Title: Felis catus H2BC17 Histone H2B

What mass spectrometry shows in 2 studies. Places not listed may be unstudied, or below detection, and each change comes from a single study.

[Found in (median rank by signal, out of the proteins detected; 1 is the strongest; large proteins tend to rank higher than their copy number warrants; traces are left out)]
- blood serum — no. 91 of 1600 (1 study)
- connective tissue — no. 260 of 1800 (1 study)
- adipose tissue — no. 150 of 350 (1 study)
- skeletal muscle — no. 860 of 2100 (1 study)